## Ixodes ricinus Putative ciboulot (A0A0K8RIY6)

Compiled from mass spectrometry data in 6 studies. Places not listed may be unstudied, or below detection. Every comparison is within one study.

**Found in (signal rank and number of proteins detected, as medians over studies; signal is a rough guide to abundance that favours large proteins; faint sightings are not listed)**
- eggs — no. 18 of 210 (1 study)
- hemocytes — no. 24 of 220 (1 study)
- midgut — no. 77 of 620 (4 studies, 16 to 210)

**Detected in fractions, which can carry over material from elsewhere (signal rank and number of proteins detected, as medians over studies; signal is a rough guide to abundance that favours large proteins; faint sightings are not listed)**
- hemolymph plasma, blood plasma — no. 85 of 310 (1 study)

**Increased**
- 5 days of feeding vs unfed [midgut of adult female Ixodes ricinus ticks]: 2.2× (n=3)
- 4 days after detachment vs unfed [midgut of adult female Ixodes ricinus ticks]: 3.3× (n=3)
- 6 days after detachment vs unfed [midgut of adult female Ixodes ricinus ticks]: 3× (n=3)
- 11 days after detachment vs unfed [midgut of adult female Ixodes ricinus ticks]: 3.2× (n=3)

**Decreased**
- arginine kinase RNAi knockdown vs GFP control RNAi [egg clutches of Ixodes ricinus females]: 3.5× (n=3)
- two days of feeding vs unfed [midgut of Ixodes ricinus nymphs]: 1.9× (n=3)